Title: CD630_23440 Membrane protein in Clostridioides difficile [Q185L8]

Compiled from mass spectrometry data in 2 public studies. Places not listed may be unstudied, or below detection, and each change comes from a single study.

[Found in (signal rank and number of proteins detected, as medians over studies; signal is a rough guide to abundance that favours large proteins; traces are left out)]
- cultured cells [#760 of 1900 (1 study)]
- cultured cells (Clostridioides difficile with Agathobacter rectalis) [#780 of 1700 (1 study)]

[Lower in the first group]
- spores vs vegetative cells, in spores of Clostridioides difficile 630 vs vegetative cells of Clostridioides difficile 630 grown in culture: 6.8x (n=3)